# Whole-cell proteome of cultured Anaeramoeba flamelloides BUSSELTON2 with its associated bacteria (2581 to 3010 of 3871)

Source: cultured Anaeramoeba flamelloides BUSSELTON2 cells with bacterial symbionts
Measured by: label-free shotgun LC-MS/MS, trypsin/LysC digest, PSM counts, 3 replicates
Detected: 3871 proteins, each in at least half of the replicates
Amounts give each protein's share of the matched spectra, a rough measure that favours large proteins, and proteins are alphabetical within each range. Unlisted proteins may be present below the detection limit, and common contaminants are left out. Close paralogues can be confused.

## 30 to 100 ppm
M0812_00009 (Ubiquitin carboxyl-terminal hydrolase faf-y-related); M0812_00023 (Ubiquitin carboxyl-terminal hydrolase); M0812_00144 (Ubiquitin-like modifier-activating enzyme); M0812_00269 (Signal recognition particle receptor subunit beta); M0812_00410 (Peptide-methionine (R)-S-oxide reductase); M0812_00560 (Peptidase s28 family protein); M0812_00679 (Uncharacterized protein); M0812_00714 (Long-chain-fatty-acid--coa ligase); M0812_00822 (Mitochondrial import inner membrane translocase subunit); M0812_00892 (2-deoxyglucose-6-phosphate phosphatase); M0812_00950 (G1 to s phase transition); M0812_01028 (Uncharacterized protein); M0812_01036 (Histone H3.1); M0812_01045 (Transmembrane emp24 domain-containing protein); M0812_01062 (Atpase h -transporting v1 subunit e1a-related); M0812_01247 (Transducin beta-like protein); M0812_01340 (Btk-binding protein-related); M0812_01369 (Rho gtpase-activating protein); M0812_01406 (non-specific serine/threonine protein kinase); M0812_01437 (Signal recognition particle 54 kDa protein); M0812_01685 (NADAR domain-containing protein); M0812_01730 (Ras-related protein rab11); M0812_01775 (Vesicular mannose-binding lectin); M0812_01782 (Bonus isoform c-related); M0812_02045 (Fumipyrrole biosynthesis protein c); M0812_02089 (Nad(P)h-dependent fmn-containing oxidoreductase ywqn-related); M0812_02108 (Duf614 family protein-related).
M0812_02153 (V-type proton ATPase subunit G); M0812_02360 (folate gamma-glutamyl hydrolase); M0812_02422 (ATPase ASNA1 homolog); M0812_02502 (Atp-binding cassette sub-family f member); M0812_02559 (RIBOSOMAL L1 DOMAIN-CONTAINING PROTEIN); M0812_02586 (Replication factor c subunit); M0812_02587 (UBIQUITIN-40S ribosomal protein S31); M0812_02640 (DNA polymerase delta subunit 3); M0812_02649 (Protein disulfide-isomerase tmx3); M0812_02677 (Peptidase C39-like domain-containing protein); M0812_02695 (Ras-related protein rab-21); M0812_02837 (Cytoplasmic dynein 1 intermediate chain-related); M0812_02850 (Nad(P)h nitroreductase ydgi-related); M0812_02883 (Nck-associated protein); M0812_02897 (Long-chain-fatty-acid--coa ligase); M0812_02975 (Conditional loss-of-growth); M0812_03178 (MRH domain-containing protein); M0812_03187 (Uncharacterized protein); M0812_03223 (Uncharacterized protein); M0812_03237 (Wd repeat-containing protein); M0812_03256 (Arf-GAP domain-containing protein); M0812_03280 (Amine oxidase domain-containing protein); M0812_03645 (Oligosaccharyltransferase complex subunit ostc); M0812_03684 (Acid amidase); M0812_03687 (Import inner membrane translocase subunit tim23-related); M0812_03761 (Regulator of chromosome condensation); M0812_03798 (Importin subunit alpha).
M0812_03864 (Uridine-cytidine kinase c); M0812_03918 (BTB domain-containing protein); M0812_03931 (Copine); M0812_03991 (Ankyrin repeat ph and sec7 domain containing protein secg-related); M0812_04063 (C2H2-type domain-containing protein); M0812_04081 (Pectate lyase (Eurofung)); M0812_04261 (Btb (Poz) domain-containing 2a-related); M0812_04269 (Ribonuclease t2); M0812_04487 (Serine/threonine-protein phosphatase); M0812_04495 (DNA-directed RNA polymerases i and iii subunit rpac1); M0812_04615 (Defective in cullin neddylation protein); M0812_04678 (Uncharacterized protein); M0812_04778 (Uncharacterized protein); M0812_04881 (Histone deacetylase hdt2); M0812_04943 (40S ribosomal protein S21); M0812_04961 (Protein disulfide-isomerase tmx3); M0812_04993 (Peptidase C39-like domain-containing protein); M0812_05010 (Ras and ef-hand domain-containing protein); M0812_05099 (Uncharacterized protein); M0812_05157 (Guanine nucleotide-binding protein g(O) subunit alpha); M0812_05245 (Ultraviolet-b receptor uvr8); M0812_05318 (Histone h1); M0812_05345 (Import inner membrane translocase subunit tim-17); M0812_05596 (Uncharacterized protein); M0812_05633 (Nucleotide-binding protein nbp35 -related); M0812_05770 (Cellulose synthase operon protein c); M0812_05823 (Uncharacterized protein).
M0812_05924 (Guanine nucleotide-binding protein g(O) subunit alpha); M0812_05951 (GrpE protein homolog); M0812_05955 (N-alpha-acetyltransferase); M0812_05982 (Cytoplasmic fmr1-interacting protein-related); M0812_06047 (Spry domain containing socs box protein); M0812_06207 (Ras and ef-hand domain-containing protein); M0812_06259 (Ferredoxin-2); M0812_06262 (Ras-like protein rasb); M0812_06375 (Glucose-induced degradation protein); M0812_06463 (Cyclin-dependent kinase inhibitor 2c-related); M0812_06496 (Protein lzic); M0812_06577 (Uncharacterized protein); M0812_06875 (Coatomer subunit beta'); M0812_07021 (tRNA-aminoacylation cofactor arc1 family member); M0812_07133 (Sodium/calcium exchanger ncl); M0812_07153 (Centrosomal protein); M0812_07382 (Signal recognition particle subunit SRP68); M0812_07393 (Ras-related protein Rab-1); M0812_07721 (Calmodulin); M0812_07729 (Uncharacterized protein); M0812_07779 (Polyadenylate-binding protein); M0812_07903 (S8 family serine peptidase); M0812_08057 (Tetratricopeptide repeat protein 29); M0812_08064 (Ankyrin repeat-containing protein); M0812_08067 (Udp-glucose); M0812_08240 (Activator of c kinase protein 1-related); M0812_08304 (N-terminal acetyltransferase).
M0812_08365 (Protein transport protein SEC23); M0812_08443 (4-alpha-glucanotransferase); M0812_08544 (t-SNARE coiled-coil homology domain-containing protein); M0812_08603 (Serine/threonine-protein phosphatase); M0812_08637 (Inorganic pyrophosphatase); M0812_08766 (Endothelial differentiation-related factor); M0812_08824 (BTB domain-containing protein); M0812_08841 (Integrator complex subunit 4/Protein SIEL C-terminal Ig-like domain-containing protein); M0812_08991 (Vesicular mannose-binding lectin); M0812_09391 (Nuclear transport factor 2); M0812_09539 (Signal recognition particle receptor subunit alpha); M0812_09603 (non-specific serine/threonine protein kinase); M0812_09709 (Actin-10-related); M0812_10166 (Speckle-type poz protein); M0812_10260 (Guanine nucleotide-binding protein g(O) subunit alpha); M0812_10349 (Spartin); M0812_10358 (Claret isoform a); M0812_10443 (Dedicator of cytokinesis); M0812_10445 (Neuroendocrine convertase); M0812_10462 (Enolase-phosphatase e1); M0812_10468 (B box-type domain-containing protein); M0812_10700 (Regulator of chromosome condensation); M0812_10732 (Ankyrin repeat-containing protein); M0812_10734 (Ankyrin repeat-containing protein); M0812_10766 (Uncharacterized protein); M0812_10819 (Protein fan); M0812_10841 (Mutt/nudix hydrolase).
M0812_11234 (Natterin-4); M0812_11326 (TNFR-Cys domain-containing protein); M0812_11416 (Dd-gdca protein); M0812_11474 (Transmembrane protein); M0812_11498 (Protein heat intolerant 4-related); M0812_11552 (Iron-sulfur cluster assembly enzyme nifu); M0812_11579 (Atpase h -transporting v1 subunit e1a-related); M0812_11634 (PSI domain-containing protein); M0812_11679 (Copine); M0812_11728 (Synembryn); M0812_11825 (Bifunctional polynucleotide phosphatase/kinase); M0812_11866 (Coatomer subunit zeta); M0812_11967 (C2 domain-containing protein); M0812_12085 (Ankyrin repeat ph and sec7 domain containing protein secg-related); M0812_12113 (Transmembrane protein); M0812_12135 (Knr4/Smi1-like domain-containing protein); M0812_12217 (High mobility group protein dsp1); M0812_12279 (NADH dehydrogenase ubiquinone flavoprotein 2); M0812_12714 (Nucleolar and coiled-body phosphoprotein); M0812_12882 (Leucine rich repeat family protein); M0812_13131 (Phosphatidylserine synthase); M0812_13136 (Gtpase-activating protein bem3); M0812_13190 (Adaptor protein complex ap-3 small chain sigma3); M0812_13258 (Neural wiskott-aldrich syndrome protein); M0812_13274 (Zinc finger protein zpr1); M0812_13283 (Spry domain containing socs box protein); M0812_13350 (Nuclear migration protein nudc).
M0812_13355 (Uncharacterized protein); M0812_13384 (START domain-containing protein); M0812_13459 (Protein disulfide-isomerase tmx3); M0812_13468 (Uncharacterized protein); M0812_13556 (Wd40 repeat protein); M0812_13601 (Helicase related); M0812_13756 (Uncharacterized protein); M0812_13835 (Ankyrin repeat ph and sec7 domain containing protein secg-related); M0812_13839 (Monoglyceride lipase); M0812_13907 (Defective in cullin neddylation protein); M0812_14055 (PH domain-containing protein); M0812_14150 (Coatomer subunit epsilon); M0812_14160 (Protein yhfa); M0812_14365 (Pumilio); M0812_14439 (Xanthoxin dehydrogenase); M0812_14472 (Import inner membrane translocase subunit tim-17); M0812_14526 (Uncharacterized protein); M0812_14531 (Radical sam domain containing protein); M0812_14727 (D-aminoacyl-tRNA deacylase); M0812_14751 (Sad1/unc-84-like protein-related); M0812_14993 (Lysophosphatidylcholine acyltransferase); M0812_15029 (Tuftelin-interacting protein 11-related); M0812_15172 (non-specific serine/threonine protein kinase); M0812_15215 (Periodic tryptophan protein 1); M0812_15579 (Ubiquitin-activating enzyme e1); M0812_15629 (Lysophosphatidic acid phosphatase type); M0812_15691 (Peptidyl-prolyl cis-trans isomerase).
M0812_15790 (Small nuclear ribonucleoprotein E); M0812_15798 (Methionine aminopeptidase 2); M0812_15880 (Ap-3 complex subunit mu-1); M0812_16057 (DUF362 domain-containing protein); M0812_16068 (Ankyrin repeat-containing protein); M0812_16163 (Nudix hydrolase 14); M0812_16225 (Alpha-amylase-related); M0812_16226 (Copine-3); M0812_16289 (tRNA 4-demethylwyosine synthase (AdoMet-dependent)); M0812_16658 (Coa binding domain protein); M0812_16757 (Uncharacterized protein); M0812_16827 (Probable cytosolic iron-sulfur protein assembly protein CIAO1 homolog); M0812_16865 (Ras-like protein); M0812_16947 (Rho/rac/cdc gtpase-activating protein); M0812_17046 (Ribosome biogenesis protein WDR12 homolog); M0812_17121 (Uncharacterized protein); M0812_17152 (Pep-cterm sorting domain-containing protein); M0812_17170 (Nad(P)h-dependent fmn-containing oxidoreductase ywqn-related); M0812_17177 (PROTEIN INVOLVED IN RIMO-MEDIATED BETA-METHYLTHIOLATION OF ribosomal protein S12 YCAO); M0812_17303 (Phosducin-like protein); M0812_17536 (Deoxyribonuclease tatdn2-related); M0812_17572 (Sra stem-loop-interacting RNA-binding protein); M0812_17641 (Inner membrane protein yaah); M0812_17667 (Nuclear protein localization); M0812_17750 (Isg15 ubiquitin-like modifier); M0812_17751 (Spry domain-containing socs box protein); M0812_17757 (Uncharacterized protein).
M0812_17758 (Uncharacterized protein); M0812_17773 (Uncharacterized protein); M0812_17801 (Cytoplasmic protein-related); M0812_18005 (Serine/threonine-protein kinase fray2); M0812_18149 (BTB domain-containing protein); M0812_18194 (Ribosome biogenesis protein WDR12 homolog); M0812_18430 (Sorting nexin); M0812_18454 (NADPH dehydrogenase); M0812_18494 (Dedicator of cytokinesis); M0812_18696 (Ribonuclease t2); M0812_18739 (Atpase h -transporting v1 subunit e1a-related); M0812_18997 (Adenylyltransferase and sulfurtransferase mocs3); M0812_19025 (Complex 1 LYR protein domain-containing protein); M0812_19044 (Synembryn); M0812_19048 (Acetyl-coenzyme A synthetase); M0812_19054 (Mitochondrial cardiolipin hydrolase); M0812_19180 (Eukaryotic translation initiation factor 3 subunit g); M0812_19246 (Uncharacterized protein); M0812_19412 (Proliferation-associated protein 2g4); M0812_19425 (Histone H3.2); M0812_19495 (Calmodulin); M0812_19565 (Ferredoxin-type protein naph); M0812_19928 (Protein memo1); M0812_19964 (Rab gtpase); M0812_20034 (BTB domain-containing protein); M0812_20075 (Troponin); M0812_20117 (Ras-related protein Rab).
M0812_20181 (Peflin); M0812_20460 (VWFA domain-containing protein); M0812_20518 (Protein disulfide isomerase); M0812_20648 (Tip120); M0812_20970 (ATP-dependent (S)-NAD(P)H-hydrate dehydratase); M0812_21088 (Adp-ribosylation factor gtpase-activating protein); M0812_21126 (Long-chain-fatty-acid--coa ligase); M0812_21169 (CYRIA/CYRIB Rac1 binding domain-containing protein); M0812_21276 (Calcineurin b); M0812_21397 (Sel1-repeat-containing protein ybeq); M0812_21505 (Transmembrane protein); M0812_21506 (BTB domain-containing protein); M0812_21712 (Long-chain-fatty-acid--coa ligase); M0812_21716 (Peptidase C1A papain C-terminal domain-containing protein); M0812_21823 (Mannosyl-oligosaccharide glucosidase); M0812_21915 (Beta-amylase); M0812_22103 (Histone-binding protein msi1); M0812_22125 (Methionine aminopeptidase 2); M0812_22143 (Presequence protease); M0812_22290 (Vesicular mannose-binding lectin); M0812_22351 (Uncharacterized protein); M0812_22600 (Uncharacterized protein); M0812_22643 (tRNA 4-demethylwyosine synthase (AdoMet-dependent)); M0812_22706 (Carboxypeptidase); M0812_22737 (Ras and ef-hand domain-containing protein); M0812_22921 (Lim domain family); M0812_23000 (Ubiquitin recognition factor in er-associated degradation protein).
M0812_23033 (Coatomer subunit epsilon); M0812_23042 (Claret isoform a); M0812_23126 (Acetyl-coenzyme A synthetase); M0812_23180 (Nad p h oxidoreductase-related); M0812_23239 (Armadillo repeat-containing protein 4 armc4); M0812_23441 (Nuclear segregation protein bfr1); M0812_23448 (Leucine-zipper-like transcriptional regulator); M0812_23493 (Thioredoxin-like fold domain-containing protein); M0812_23516 (acylaminoacyl-peptidase); M0812_23528 (DNA-directed RNA polymerase subunit beta); M0812_23594 (Coatomer subunit alpha); M0812_23632 (Lanc-like protein); M0812_23666 (Uncharacterized protein); M0812_23708 (Iron-sulfur cluster co-chaperone protein hscb); M0812_23938 (Fimbrin-1); M0812_23970 (Uncharacterized protein); M0812_23997 (Eukaryotic translation initiation factor 2 subunit); M0812_24095 (RNA-binding motif protein 14b); M0812_24112 (Protein rop); M0812_24134 (Dynactin subunit); M0812_24189 (D-isomer specific 2-hydroxyacid dehydrogenase NAD-binding domain-containing protein); M0812_24285 (peptidylprolyl isomerase); M0812_24464 (Calcium binding protein); M0812_24491 (NADH dehydrogenase ubiquinone flavoprotein); M0812_24493 (Serine/threonine-protein phosphatase); M0812_24794 (C2 domain-containing protein); M0812_24829 (Sphingomyelin phosphodiesterase).
M0812_25012 (Uncharacterized protein); M0812_25022 (Peflin); M0812_25286 (Jacalin-related lectin); M0812_25327 (Inter-alpha-trypsin inhibitor heavy chain family member); M0812_25360 (protein-serine/threonine phosphatase); M0812_25415 (L-lysine-epsilon aminotransferase); M0812_25518 (Knr4/Smi1-like domain-containing protein); M0812_25536 (Cysteine-rich protein 1); M0812_25579 (Tetratricopeptide repeat protein 29); M0812_25635 (Inner membrane protein yaah); M0812_25678 (Regulator of chromosome condensation); M0812_25726 (Btk-binding protein-related); M0812_25733 (protein disulfide-isomerase); M0812_25778 (Uncharacterized protein); M0812_25806 (BTB domain-containing protein); M0812_25915 (U-box domain-containing protein); M0812_25981 (Substrate carrier family protein e); M0812_26092 (Nck-associated protein); M0812_26135 (Tpr repeat-containing protein); M0812_26143 (Regulator of chromosome condensation); M0812_26153 (Regulator of g protein signaling); M0812_26156 (Bifunctional dttp/utp pyrophosphatase/methyltransferase protein-related); M0812_26160 (Golgi to er traffic protein); M0812_26277 (Uncharacterized protein); M0812_26474 (Strictosidine synthase-related); M0812_26604 (Acyl protein thioesterase family); M0812_26812 (Sterol o-acyltransferase).
M0812_26979 (Tip120); M0812_27152 (Intimal thickness receptor-related); M0812_27261 (Piwi-like protein); M0812_27416 (Molybdenum cofactor sulfurase); M0812_27529 (Coatomer subunit beta'); M0812_27576 (Spry domain containing socs box protein); M0812_27639 (AP-1 complex subunit gamma); M0812_27700 (Aaa-type atpase family protein-related); M0812_27777 (Uncharacterized protein); M0812_27828 (Oligosaccharyltransferase complex subunit ostc); M0812_27848 (Bis(5'-adenosyl)-triphosphatase); M0812_27924 (deoxyhypusine synthase); M0812_27930 (Mannose-P-dolichol utilization defect 1 protein homolog); M0812_28064 (Saposin B-type domain-containing protein); M0812_28442 (Importin subunit alpha); M0812_28618 (Ferredoxin/adrenodoxin); M0812_28639 (Ras-related protein rab-2a); M0812_28664 (N(Alpha)-acetyltransferase 10 nata catalytic subunit); M0812_28748 (Spry domain-containing socs box protein); M0812_28982 (Ubiquitin carboxyl-terminal hydrolase faf-y-related); M0812_29063 (DNA replication complex GINS protein SLD5); M0812_29080 (Dd-gdca protein); M0812_29134 (Transmembrane emp24 domain-containing protein a); M0812_29187 (Translocon-associated protein beta subunit trap-beta signal sequence receptor beta subunit); M0812_29270 (FACT complex subunit SSRP1); M0812_29283 (Phosphatidylinositol transfer protein); M0812_29296 (Bifunctional dttp/utp pyrophosphatase/methyltransferase protein-related).
M0812_29304 (Cleft lip and palate transmembrane protein); M0812_29364 (Nck-associated protein); M0812_29410 (E3 ubiquitin-protein ligase); M0812_29524 (Spry domain containing socs box protein); M0812_29716 (Mob kinase activator 1b); M0812_29842 (Protein mtl1-related); M0812_30061 (BTB domain-containing protein); M0812_30063 (Rcc1 and btb domain-containing protein); M0812_30123 (Meiotic p26 isoform c); M0812_30307 (Uncharacterized protein); M0812_30326 (Nucleic acid binding protein); WDP83822.1 (MAG: thiol peroxidase) from Desulfobacter sp.; WDP83988.1 (MAG: rubrerythrin family protein) from Desulfobacter sp.; WDP84097.1 (MAG: acyl-CoA dehydrogenase) from Desulfobacter sp.; WDP84152.1 (MAG: acyl-CoA/acyl-ACP dehydrogenase) from Desulfobacter sp.; WDP84197.1 (MAG: aminotransferase class I/II-fold pyridoxal phosphate-dependent enzyme) from Desulfobacter sp.; WDP84308.1 (MAG: glutamine-hydrolyzing carbamoyl-phosphate synthase small subunit) from Desulfobacter sp.; WDP84518.1 (MAG: molybdopterin biosynthesis protein) from Desulfobacter sp.; WDP84565.1 (MAG: YebC/PmpR family DNA-binding transcriptional regulator) from Desulfobacter sp.; WDP84576.1 (MAG: endopeptidase La) from Desulfobacter sp.; WDP84595.1 (MAG: phenylalanine--tRNA ligase subunit alpha) from Desulfobacter sp.; WDP84707.1 (MAG: asparagine--tRNA ligase) from Desulfobacter sp.; WDP84747.1 (MAG: hypothetical protein HUN05_05960) from Desulfobacter sp.; WDP84813.1 (MAG: ketol-acid reductoisomerase) from Desulfobacter sp.; WDP84877.1 (MAG: peptidylprolyl isomerase) from Desulfobacter sp.; WDP84896.1 (MAG: FAD-dependent oxidoreductase) from Desulfobacter sp.; WDP84973.1 (MAG: insulinase family protein) from Desulfobacter sp..
WDP85030.1 (MAG: 4-hydroxy-tetrahydrodipicolinate synthase) from Desulfobacter sp.; WDP85031.1 (MAG: tetratricopeptide repeat protein) from Desulfobacter sp.; WDP85122.1 (MAG: indolepyruvate oxidoreductase subunit beta) from Desulfobacter sp.; WDP85139.1 (MAG: TIGR04211 family SH3 domain-containing protein) from Desulfobacter sp.; WDP85143.1 (MAG: molecular chaperone DnaJ) from Desulfobacter sp.; WDP85315.1 (MAG: threonine--tRNA ligase) from Desulfobacter sp.; WDP85372.1 (MAG: sodium ion-translocating decarboxylase subunit beta) from Desulfobacter sp.; WDP85534.1 (MAG: NifB/NifX family molybdenum-iron cluster-binding protein) from Desulfobacter sp.; WDP85590.1 (MAG: proline dehydrogenase family protein) from Desulfobacter sp.; WDP85695.1 (MAG: Asp-tRNA(Asn)/Glu-tRNA(Gln) amidotransferase subunit GatA) from Desulfobacter sp.; WDP85831.1 (MAG: glutaredoxin family protein) from Desulfobacter sp.; WDP85837.1 (MAG: ferritin family protein) from Desulfobacter sp.; WDP85861.1 (MAG: sulfurtransferase) from Desulfobacter sp.; WDP85895.1 (MAG: CGGC domain-containing protein) from Desulfobacter sp.; WDP85999.1 (MAG: preprotein translocase subunit SecA) from Desulfobacter sp.; WDP86001.1 (MAG: N-acetyl-gamma-glutamyl-phosphate reductase) from Desulfobacter sp.; WDP86038.1 (MAG: DUF2147 domain-containing protein) from Desulfobacter sp.; WDP86072.1 (MAG: response regulator) from Desulfobacter sp.; WDP86113.1 (MAG: hypothetical protein HUN05_14065) from Desulfobacter sp.; WDP86366.1 (MAG: tryptophan--tRNA ligase) from Desulfobacter sp.; WDP86388.1 (MAG: Do family serine endopeptidase) from Desulfobacter sp.; WDP86409.1 (MAG: thiamine pyrophosphate-binding protein) from Desulfobacter sp.; WDP86479.1 (MAG: phosphoribosylformylglycinamidine cyclo-ligase) from Desulfobacter sp.; WDP86512.1 (MAG: YbaB/EbfC family nucleoid-associated protein) from Desulfobacter sp.; WDP86582.1 (MAG: aspartate aminotransferase family protein) from Desulfobacter sp.; WDP86613.1 (MAG: M23 family metallopeptidase) from Desulfobacter sp.; WDP86616.1 (MAG: hypothetical protein HUN05_17035) from Desulfobacter sp..
WDP86664.1 (MAG: dihydroxy-acid dehydratase) from Desulfobacter sp.; WDP86667.1 (MAG: citramalate synthase) from Desulfobacter sp.; WDP86675.1 (MAG: ParM/StbA family protein) from Desulfobacter sp.; WDP86779.1 (MAG: response regulator) from Desulfobacter sp.; WDP86858.1 (MAG: phosphoribosylformylglycinamidine synthase subunit PurQ) from Desulfobacter sp.; WDP86865.1 (MAG: UMP kinase) from Desulfobacter sp.; WDP86869.1 (MAG: peptide chain release factor 1) from Desulfobacter sp.; WDP86979.1 (MAG: 50S ribosomal protein L21) from Desulfobacter sp.; WDP86996.1 (MAG: 4Fe-4S binding protein) from Desulfobacter sp.; WDP87017.1 (MAG: saccharopine dehydrogenase NADP-binding domain-containing protein) from Desulfobacter sp.; WDP87103.1 (MAG: class II fructose-bisphosphate aldolase) from Desulfobacter sp.; WDP87111.1 (MAG: pyridoxine 5'-phosphate synthase) from Desulfobacter sp.; WDP87171.1 (MAG: translation initiation factor IF-1) from Desulfobacter sp.; WDP87197.1 (MAG: transcription termination/antitermination protein NusG) from Desulfobacter sp.; WDP87217.1 (MAG: acetyl-CoA C-acetyltransferase) from Desulfobacter sp.; WDP87380.1 (MAG: P-loop NTPase) from Desulfobacter sp.; WDP87499.1 (MAG: helix-turn-helix transcriptional regulator) from Desulfobacter sp.; WDP87518.1 (MAG: 4Fe-4S dicluster domain-containing protein) from Desulfobacter sp.; WDP87545.1 (MAG: aminotransferase class IV) from Desulfobacter sp.; WDP87627.1 (MAG: hypothetical protein HUN05_22925) from Desulfobacter sp.; WDP87633.1 (MAG: serine acetyltransferase) from Desulfobacter sp.; WDP87673.1 (MAG: Hsp20/alpha crystallin family protein) from Desulfobacter sp.; WDP87804.1 (MAG: sulfurtransferase TusA family protein) from Desulfobacter sp.; WDP87938.1 (MAG: zinc ABC transporter substrate-binding protein) from Desulfobacter sp.; WDP88123.1 (MAG: ribonuclease Y) from Desulfobacter sp..